**Small molecules identified in fresh young coconut (Cocos nucifera)**

Fresh young coconut was extracted and profiled by liquid chromatography with tandem mass spectrometry, and compounds were named by matching fragment spectra to reference libraries. Such matching names only a small share of the metabolites present.

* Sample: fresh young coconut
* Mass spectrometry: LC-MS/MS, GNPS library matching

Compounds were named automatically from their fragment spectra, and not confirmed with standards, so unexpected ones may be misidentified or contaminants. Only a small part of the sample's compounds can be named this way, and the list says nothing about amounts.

* Indolelactic acid
* Tryptophan
* Tyrosine

The named compounds include aromatic amino acids and indolelactic acid, a tryptophan-derived metabolite.